**Cricetulus griseus 26S proteasome non-ATPase regulatory subunit 3 (I79_024752)**

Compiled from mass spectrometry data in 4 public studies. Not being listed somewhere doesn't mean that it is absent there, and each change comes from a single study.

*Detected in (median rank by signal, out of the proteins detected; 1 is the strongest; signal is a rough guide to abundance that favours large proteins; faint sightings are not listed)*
CHO-K1 cells; rank 940 of 4400 (3 studies, 900 to 1100)
V79 cells; rank 900 of 2200 (1 study)
CHO-K1GS cells; rank 2200 of 4700 (1 study)